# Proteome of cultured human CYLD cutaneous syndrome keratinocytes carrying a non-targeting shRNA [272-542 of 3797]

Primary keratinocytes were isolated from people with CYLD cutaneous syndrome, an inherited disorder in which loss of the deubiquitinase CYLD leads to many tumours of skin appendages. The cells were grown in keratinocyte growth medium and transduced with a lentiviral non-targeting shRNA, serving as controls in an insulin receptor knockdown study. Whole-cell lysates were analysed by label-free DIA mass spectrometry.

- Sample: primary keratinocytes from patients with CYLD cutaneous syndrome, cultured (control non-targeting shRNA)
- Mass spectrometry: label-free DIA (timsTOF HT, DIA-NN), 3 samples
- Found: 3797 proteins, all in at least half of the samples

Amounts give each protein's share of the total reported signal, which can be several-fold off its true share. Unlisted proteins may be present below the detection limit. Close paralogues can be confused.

GNAI3 (Guanine nucleotide-binding protein G(i) subunit alpha-3) [P08754]: 0.058%; TALDO1 (Transaldolase) [P37837]: 0.057%; PGD (6-phosphogluconate dehydrogenase, decarboxylating) [P52209]: 0.056%; KRT15 (Keratin, type I cytoskeletal 15) [P19012]: 0.056%; HNRNPK (Heterogeneous nuclear ribonucleoprotein K) [P61978]: 0.055%; RPS5 (Small ribosomal subunit protein uS7) [P46782]: 0.055%; SUMO2 (Small ubiquitin-related modifier 2) [P61956]: 0.055%; TCP1 (T-complex protein 1 subunit alpha) [P17987]: 0.054%; RPL36 (Large ribosomal subunit protein eL36) [Q9Y3U8]: 0.054%; UGP2 (UTP--glucose-1-phosphate uridylyltransferase) [Q16851]: 0.054%; RPLP0 (Large ribosomal subunit protein uL10) [P05388]: 0.054%; CCT8 (T-complex protein 1 subunit theta) [P50990]: 0.054%; GDI2 (Rab GDP dissociation inhibitor beta) [P50395]: 0.054%; ACTC1 (Actin, alpha cardiac muscle 1) [P68032]: 0.053%; RPS28 (Small ribosomal subunit protein eS28) [P62857]: 0.052%; THBS1 (Thrombospondin-1) [P07996]: 0.051%; LASP1 (LIM and SH3 domain protein 1) [Q14847]: 0.051%.
PDLIM7 (PDZ and LIM domain protein 7) [Q9NR12]: 0.051%; ITGB4 (Integrin beta-4) [P16144]: 0.05%; RBMX (RNA-binding motif protein, X chromosome) [P38159]: 0.05%; PYGL (Glycogen phosphorylase, liver form) [P06737]: 0.05%; RPL37 (Large ribosomal subunit protein eL37) [P61927]: 0.05%; ATP1A1 (Sodium/potassium-transporting ATPase subunit alpha-1) [P05023]: 0.05%; RAC1 (Ras-related C3 botulinum toxin substrate 1) [P63000]: 0.05%; RPS10 (Small ribosomal subunit protein eS10) [P46783]: 0.05%; GLS (Glutaminase kidney isoform, mitochondrial) [O94925]: 0.049%; PSMA7 (Proteasome subunit alpha type-7) [O14818]: 0.049%; KPNB1 (Importin subunit beta-1) [Q14974]: 0.049%; H3-7 (Histone H3-7) [Q5TEC6]: 0.049%; RPN1 (Dolichyl-diphosphooligosaccharide--protein glycosyltransferase subunit 1) [P04843]: 0.049%; EEF1D (Elongation factor 1-delta) [P29692]: 0.049%; DHX9 (ATP-dependent RNA helicase A) [Q08211]: 0.049%; DHCR7 (7-dehydrocholesterol reductase) [Q9UBM7]: 0.049%; ASPH (Aspartyl/asparaginyl beta-hydroxylase) [Q12797]: 0.049%.
HYOU1 (Hypoxia up-regulated protein 1) [Q9Y4L1]: 0.048%; ACOT1 (Acyl-coenzyme A thioesterase 1) [Q86TX2]: 0.048%; RPS27L (Ribosomal protein eS27-like) [Q71UM5]: 0.048%; FAU (Ubiquitin-like FUBI-ribosomal protein eS30 fusion protein) [P62861]: 0.048%; PCBP1 (Poly(rC)-binding protein 1) [Q15365]: 0.048%; SERBP1 (SERPINE1 mRNA-binding protein 1) [Q8NC51]: 0.048%; PLS3 (Plastin-3) [P13797]: 0.048%; CYB5R3 (NADH-cytochrome b5 reductase 3) [P00387]: 0.047%; RPL37A (Large ribosomal subunit protein eL43) [P61513]: 0.047%; DYNC1I2 (Cytoplasmic dynein 1 intermediate chain 2) [Q13409]: 0.047%; RPL36A (Large ribosomal subunit protein eL42) [P83881]: 0.047%; RPSA (Small ribosomal subunit protein uS2) [P08865]: 0.046%; PGM1 (Phosphoglucomutase-1) [P36871]: 0.046%; ILF3 (Interleukin enhancer-binding factor 3) [Q12906]: 0.046%; TIGAR (Fructose-2,6-bisphosphatase TIGAR) [Q9NQ88]: 0.046%; HADHA (Trifunctional enzyme subunit alpha, mitochondrial) [P40939]: 0.046%; EIF6 (Eukaryotic translation initiation factor 6) [P56537]: 0.046%.
CCT3 (T-complex protein 1 subunit gamma) [P49368]: 0.046%; RPS27 (Small ribosomal subunit protein eS27) [P42677]: 0.045%; H2AZ1/H2AZ2 (Histone H2A.Z) [P0C0S5]: 0.045%; DDX39B (Spliceosome RNA helicase DDX39B) [Q13838]: 0.045%; HSPE1 (10 kDa heat shock protein, mitochondrial) [P61604]: 0.045%; TMED10 (Transmembrane emp24 domain-containing protein 10) [P49755]: 0.045%; GNB1 (Guanine nucleotide-binding protein G(I)/G(S)/G(T) subunit beta-1) [P62873]: 0.045%; RAB1B (Ras-related protein Rab-1B) [Q9H0U4]: 0.045%; PA2G4 (Proliferation-associated protein 2G4) [Q9UQ80]: 0.045%; FKBP1A (Peptidyl-prolyl cis-trans isomerase FKBP1A) [P62942]: 0.045%; TUBB2A (Tubulin beta-2A chain) [Q13885]: 0.045%; SHMT2 (Serine hydroxymethyltransferase, mitochondrial) [P34897]: 0.044%; ESD (S-formylglutathione hydrolase) [P10768]: 0.044%; IDH2 (Isocitrate dehydrogenase [NADP], mitochondrial) [P48735]: 0.044%; PABPC1 (Polyadenylate-binding protein 1) [P11940]: 0.044%; SEPTIN11 (Septin-11) [Q9NVA2]: 0.044%; FTH1 (Ferritin heavy chain) [P02794]: 0.044%.
KHDRBS1 (KH domain-containing, RNA-binding, signal transduction-associated protein 1) [Q07666]: 0.043%; HSPA4L (Heat shock 70 kDa protein 4L) [O95757]: 0.043%; FHL2 (Four and a half LIM domains protein 2) [Q14192]: 0.043%; SOD1 (Superoxide dismutase [Cu-Zn]) [P00441]: 0.043%; SEPTIN7 (Septin-7) [Q16181]: 0.043%; CKAP4 (Cytoskeleton-associated protein 4) [Q07065]: 0.042%; HNRNPD (Heterogeneous nuclear ribonucleoprotein D0) [Q14103]: 0.042%; PSMD2 (26S proteasome non-ATPase regulatory subunit 2) [Q13200]: 0.042%; DSP (Desmoplakin) [P15924]: 0.042%; UPF1 (Regulator of nonsense transcripts 1) [Q92900]: 0.042%; ARF3/ARF1 (ADP-ribosylation factor 3) [P61204]: 0.042%; COX4I1 (Cytochrome c oxidase subunit 4 isoform 1, mitochondrial) [P13073]: 0.042%; LAMC2 (Laminin subunit gamma-2) [Q13753]: 0.042%; CCT2 (T-complex protein 1 subunit beta) [P78371]: 0.042%; CCT4 (T-complex protein 1 subunit delta) [P50991]: 0.042%; HLA-A (HLA class I histocompatibility antigen, A alpha chain) [P04439]: 0.042%; CCT5 (T-complex protein 1 subunit epsilon) [P48643]: 0.042%.
PHB2 (Prohibitin-2) [Q99623]: 0.042%; HNRNPA3 (Heterogeneous nuclear ribonucleoprotein A3) [P51991]: 0.042%; XRCC6 (X-ray repair cross-complementing protein 6) [P12956]: 0.041%; ANXA8L1 (Annexin A8-like protein 1) [Q5VT79]: 0.041%; SYNCRIP (Heterogeneous nuclear ribonucleoprotein Q) [O60506]: 0.041%; PHB1 (Prohibitin 1) [P35232]: 0.041%; DDX3X (ATP-dependent RNA helicase DDX3X) [O00571]: 0.041%; MATR3 (Matrin-3) [P43243]: 0.041%; RAP1B (Ras-related protein Rap-1b) [P61224]: 0.041%; DYNC1H1 (Cytoplasmic dynein 1 heavy chain 1) [Q14204]: 0.041%; LMAN1 (Protein ERGIC-53) [P49257]: 0.041%; ATP5PO (ATP synthase peripheral stalk subunit OSCP, mitochondrial) [P48047]: 0.041%; RAB1A (Ras-related protein Rab-1A) [P62820]: 0.04%; G6PD (Glucose-6-phosphate 1-dehydrogenase) [P11413]: 0.04%; CLIC4 (Chloride intracellular channel protein 4) [Q9Y696]: 0.04%; SERPINB5 (Serpin B5) [P36952]: 0.04%; FH (Fumarate hydratase, mitochondrial) [P07954]: 0.04%.
EIF4A2 (Eukaryotic initiation factor 4A-II) [Q14240]: 0.04%; AKR1C3 (Aldo-keto reductase family 1 member C3) [P42330]: 0.04%; PRKCSH (Glucosidase 2 subunit beta) [P14314]: 0.039%; PSMA6 (Proteasome subunit alpha type-6) [P60900]: 0.039%; ATP6V1A (V-type proton ATPase catalytic subunit A) [P38606]: 0.039%; ATP5IF1 (ATPase inhibitor, mitochondrial) [Q9UII2]: 0.039%; PPP1R13L (RelA-associated inhibitor) [Q8WUF5]: 0.039%; DDX5 (Probable ATP-dependent RNA helicase DDX5) [P17844]: 0.039%; RAB7A (Ras-related protein Rab-7a) [P51149]: 0.039%; POLD1 (DNA polymerase delta catalytic subunit) [P28340]: 0.039%; CALU (Calumenin) [O43852]: 0.038%; RPL30 (Large ribosomal subunit protein eL30) [P62888]: 0.038%; ITGAV (Integrin alpha-V) [P06756]: 0.038%; COTL1 (Coactosin-like protein) [Q14019]: 0.038%; ACO2 (Aconitate hydratase, mitochondrial) [Q99798]: 0.038%; ARPC4 (Actin-related protein 2/3 complex subunit 4) [P59998]: 0.038%; ARF5 (ADP-ribosylation factor 5) [P84085]: 0.038%.
SRSF1 (Serine/arginine-rich splicing factor 1) [Q07955]: 0.038%; RPS24 (Small ribosomal subunit protein eS24) [P62847]: 0.038%; ATP6V1B2 (V-type proton ATPase subunit B, brain isoform) [P21281]: 0.038%; ACLY (ATP-citrate synthase) [P53396]: 0.038%; TRA2B (Transformer-2 protein homolog beta) [P62995]: 0.038%; SARS1 (Serine--tRNA ligase, cytoplasmic) [P49591]: 0.037%; RBM14 (RNA-binding protein 14) [Q96PK6]: 0.037%; HK1 (Hexokinase-1) [P19367]: 0.037%; CYCS (Cytochrome c) [P99999]: 0.037%; CDC42 (Cell division control protein 42 homolog) [P60953]: 0.037%; PAICS (Bifunctional phosphoribosylaminoimidazole carboxylase/phosphoribosylaminoimidazole succinocarboxamide synthetase) [P22234]: 0.037%; LGALS7 (Galectin-7) [P47929]: 0.037%; CTSZ (Cathepsin Z) [Q9UBR2]: 0.037%; ELAVL1 (ELAV-like protein 1) [Q15717]: 0.037%; IDH1 (Isocitrate dehydrogenase [NADP] cytoplasmic) [O75874]: 0.037%; ANXA4 (Annexin A4) [P09525]: 0.037%; HMGB3 (High mobility group protein B3) [O15347]: 0.037%.
SRSF2 (Serine/arginine-rich splicing factor 2) [Q01130]: 0.036%; NARS1 (Asparagine--tRNA ligase, cytoplasmic) [O43776]: 0.036%; LAMB3 (Laminin subunit beta-3) [Q13751]: 0.036%; DBNL (Drebrin-like protein) [Q9UJU6]: 0.036%; GALNT2 (Polypeptide N-acetylgalactosaminyltransferase 2) [Q10471]: 0.036%; CAPZB (F-actin-capping protein subunit beta) [P47756]: 0.036%; CCT6A (T-complex protein 1 subunit zeta) [P40227]: 0.036%; RARS1 (Arginine--tRNA ligase, cytoplasmic) [P54136]: 0.036%; PFKP (ATP-dependent 6-phosphofructokinase, platelet type) [Q01813]: 0.036%; EBP (3-beta-hydroxysteroid-Delta(8),Delta(7)-isomerase) [Q15125]: 0.036%; ARPC1B (Actin-related protein 2/3 complex subunit 1B) [O15143]: 0.036%; DPYSL2 (Dihydropyrimidinase-related protein 2) [Q16555]: 0.036%; ITGB6 (Integrin beta-6) [P18564]: 0.036%; OGDH (2-oxoglutarate dehydrogenase complex component E1) [Q02218]: 0.036%; DLD (Dihydrolipoyl dehydrogenase, mitochondrial) [P09622]: 0.035%; SLC3A2 (Amino acid transporter heavy chain SLC3A2) [P08195]: 0.035%; RAB11B (Ras-related protein Rab-11B) [Q15907]: 0.035%.
CAST (Calpastatin) [P20810]: 0.035%; PSMB6 (Proteasome subunit beta type-6) [P28072]: 0.035%; CTNNA1 (Catenin alpha-1) [P35221]: 0.035%; DCTN1 (Dynactin subunit 1) [Q14203]: 0.035%; RAB15 (Ras-related protein Rab-15) [P59190]: 0.035%, detected in 2 of 3; CAPG (Macrophage-capping protein) [P40121]: 0.035%; CAPN2 (Calpain-2 catalytic subunit) [P17655]: 0.035%; GBP1 (Guanylate-binding protein 1) [P32455]: 0.035%; HNRNPF (Heterogeneous nuclear ribonucleoprotein F) [P52597]: 0.034%; SLC25A11 (Mitochondrial 2-oxoglutarate/malate carrier protein) [Q02978]: 0.034%; VASP (Vasodilator-stimulated phosphoprotein) [P50552]: 0.034%; HLA-B (HLA class I histocompatibility antigen, B alpha chain) [P01889]: 0.034%; RAB6A (Ras-related protein Rab-6A) [P20340]: 0.034%; ATP5F1C (ATP synthase F(1) complex subunit gamma, mitochondrial) [P36542]: 0.034%; LTA4H (Leukotriene A-4 hydrolase) [P09960]: 0.034%; CAT (Catalase) [P04040]: 0.034%; CLIC1 (Chloride intracellular channel protein 1) [O00299]: 0.034%.
EIF4H (Eukaryotic translation initiation factor 4H) [Q15056]: 0.034%; EIF3A (Eukaryotic translation initiation factor 3 subunit A) [Q14152]: 0.034%; PARK7 (Parkinson disease protein 7) [Q99497]: 0.033%; EIF3I (Eukaryotic translation initiation factor 3 subunit I) [Q13347]: 0.033%; ECHS1 (Enoyl-CoA hydratase, mitochondrial) [P30084]: 0.033%; UBE2V1 (Ubiquitin-conjugating enzyme E2 variant 1) [Q13404]: 0.033%; ACAT2 (Acetyl-CoA acetyltransferase, cytosolic) [Q9BWD1]: 0.033%; SET (Protein SET) [Q01105]: 0.033%; ZYX (Zyxin) [Q15942]: 0.033%; PSMA4 (Proteasome subunit alpha type-4) [P25789]: 0.033%; NAP1L4 (Nucleosome assembly protein 1-like 4) [Q99733]: 0.033%; PRDX5 (Peroxiredoxin-5, mitochondrial) [P30044]: 0.033%; MVD (Diphosphomevalonate decarboxylase) [P53602]: 0.033%; PRDX6 (Peroxiredoxin-6) [P30041]: 0.033%; ATIC (Bifunctional purine biosynthesis protein ATIC) [P31939]: 0.033%; RRBP1 (Ribosome-binding protein 1) [Q9P2E9]: 0.032%; MYOF (Myoferlin) [Q9NZM1]: 0.032%.
UQCRFS1 (Cytochrome b-c1 complex subunit Rieske, mitochondrial) [P47985]: 0.032%; PRDX3 (Thioredoxin-dependent peroxide reductase, mitochondrial) [P30048]: 0.032%; AHCY (Adenosylhomocysteinase) [P23526]: 0.032%; CS (Citrate synthase, mitochondrial) [O75390]: 0.032%; ARHGDIA (Rho GDP-dissociation inhibitor 1) [P52565]: 0.032%; SRSF7 (Serine/arginine-rich splicing factor 7) [Q16629]: 0.032%; FDFT1 (Squalene synthase) [P37268]: 0.032%; DRG1 (Developmentally-regulated GTP-binding protein 1) [Q9Y295]: 0.032%; EIF4G1 (Eukaryotic translation initiation factor 4 gamma 1) [Q04637]: 0.032%; GRHPR (Glyoxylate reductase/hydroxypyruvate reductase) [Q9UBQ7]: 0.032%; ESYT1 (Extended synaptotagmin-1) [Q9BSJ8]: 0.032%; AKR1B1 (Aldo-keto reductase family 1 member B1) [P15121]: 0.032%; SEPTIN2 (Septin-2) [Q15019]: 0.032%; YWHAB (14-3-3 protein beta/alpha) [P31946]: 0.032%; PSMA3 (Proteasome subunit alpha type-3) [P25788]: 0.032%; VDAC3 (Non-selective voltage-gated ion channel VDAC3) [Q9Y277]: 0.031%; PDCD6IP (Programmed cell death 6-interacting protein) [Q8WUM4]: 0.031%.
LMNB1 (Lamin-B1) [P20700]: 0.031%; YBX1 (Y-box-binding protein 1) [P67809]: 0.031%; DST (Dystonin) [Q03001]: 0.031%; SLC25A6 (ADP/ATP translocase 3) [P12236]: 0.031%; EHD2 (EH domain-containing protein 2) [Q9NZN4]: 0.031%; CNDP2 (Cytosolic non-specific dipeptidase) [Q96KP4]: 0.031%; FBLIM1 (Filamin-binding LIM protein 1) [Q8WUP2]: 0.031%; ARCN1 (Coatomer subunit delta) [P48444]: 0.031%; VPS35 (Vacuolar protein sorting-associated protein 35) [Q96QK1]: 0.03%; HNRNPL (Heterogeneous nuclear ribonucleoprotein L) [P14866]: 0.03%; HNRNPA0 (Heterogeneous nuclear ribonucleoprotein A0) [Q13151]: 0.03%; ALDH4A1 (Delta-1-pyrroline-5-carboxylate dehydrogenase, mitochondrial) [P30038]: 0.03%; ATP2A2 (Sarcoplasmic/endoplasmic reticulum calcium ATPase 2) [P16615]: 0.03%; AP2A1 (AP-2 complex subunit alpha-1) [O95782]: 0.03%; LMNB2 (Lamin-B2) [Q03252]: 0.03%; PPA1 (Inorganic pyrophosphatase) [Q15181]: 0.03%; TXNDC5 (Thioredoxin domain-containing protein 5) [Q8NBS9]: 0.029%.
ENDOD1 (Endonuclease domain-containing 1 protein) [O94919]: 0.029%; RUVBL2 (RuvB-like 2) [Q9Y230]: 0.029%; ETHE1 (Persulfide dioxygenase ETHE1, mitochondrial) [O95571]: 0.029%; AP2M1 (AP-2 complex subunit mu) [Q96CW1]: 0.029%; PLSCR3 (Phospholipid scramblase 3) [Q9NRY6]: 0.029%; CCT7 (T-complex protein 1 subunit eta) [Q99832]: 0.029%; COPB2 (Coatomer subunit beta') [P35606]: 0.029%; FABP5 (Fatty acid-binding protein 5) [Q01469]: 0.029%; APMAP (Adipocyte plasma membrane-associated protein) [Q9HDC9]: 0.029%; RCN1 (Reticulocalbin-1) [Q15293]: 0.029%; RAB5C (Ras-related protein Rab-5C) [P51148]: 0.029%; PCBP2 (Poly(rC)-binding protein 2) [Q15366]: 0.029%; MTHFD1 (C-1-tetrahydrofolate synthase, cytoplasmic) [P11586]: 0.028%; EPRS1 (Bifunctional glutamate/proline--tRNA ligase) [P07814]: 0.028%; PTGES3 (Prostaglandin E synthase 3) [Q15185]: 0.028%; TMX1 (Thioredoxin-related transmembrane protein 1) [Q9H3N1]: 0.028%; PLIN3 (Perilipin-3) [O60664]: 0.028%.
H1-0 (Histone H1.0) [P07305]: 0.028%; NOP56 (Nucleolar protein 56) [O00567]: 0.028%; G3BP1 (Ras GTPase-activating protein-binding protein 1) [Q13283]: 0.028%; CORO1C (Coronin-1C) [Q9ULV4]: 0.028%; SQOR (Sulfide:quinone oxidoreductase, mitochondrial) [Q9Y6N5]: 0.028%; NEXN (Nexilin) [Q0ZGT2]: 0.027%; COPA (Coatomer subunit alpha) [P53621]: 0.027%; RAB25 (Ras-related protein Rab-25) [P57735]: 0.027%; CPT1A (Carnitine O-palmitoyltransferase 1, liver isoform) [P50416]: 0.027%; KIF5B (Kinesin-1 heavy chain) [P33176]: 0.027%; RPS12 (Small ribosomal subunit protein eS12) [P25398]: 0.027%; RPS15 (Small ribosomal subunit protein uS19) [P62841]: 0.027%; ARPC5 (Actin-related protein 2/3 complex subunit 5) [O15511]: 0.027%; EEF1B2 (Elongation factor 1-beta) [P24534]: 0.027%; EIF2S1 (Eukaryotic translation initiation factor 2 subunit 1) [P05198]: 0.027%; TRIM28 (Transcription intermediary factor 1-beta) [Q13263]: 0.027%; STIP1 (Stress-induced-phosphoprotein 1) [P31948]: 0.027%.
AARS1 (Alanine--tRNA ligase, cytoplasmic) [P49588]: 0.027%; AK2 (Adenylate kinase 2, mitochondrial) [P54819]: 0.026%; HINT1 (Adenosine 5'-monophosphoramidase HINT1) [P49773]: 0.026%; RPS21 (Small ribosomal subunit protein eS21) [P63220]: 0.026%; TSPO (Translocator protein) [P30536]: 0.026%; TNKS1BP1 (182 kDa tankyrase-1-binding protein) [Q9C0C2]: 0.026%; GNPDA1 (Glucosamine-6-phosphate deaminase 1) [P46926]: 0.026%; ITGB1 (Integrin beta-1) [P05556]: 0.026%; TIMM44 (Mitochondrial import inner membrane translocase subunit TIM44) [O43615]: 0.026%; ECH1 (Delta(3,5)-Delta(2,4)-dienoyl-CoA isomerase, mitochondrial) [Q13011]: 0.026%; TARS1 (Threonine--tRNA ligase 1, cytoplasmic) [P26639]: 0.026%; UQCRC1 (Cytochrome b-c1 complex subunit 1, mitochondrial) [P31930]: 0.026%; NSFL1C (NSFL1 cofactor p47) [Q9UNZ2]: 0.026%; TMEM43 (Transmembrane protein 43) [Q9BTV4]: 0.026%; PSMC2 (26S proteasome regulatory subunit 7) [P35998]: 0.026%; NECAP2 (Adaptin ear-binding coat-associated protein 2) [Q9NVZ3]: 0.026%.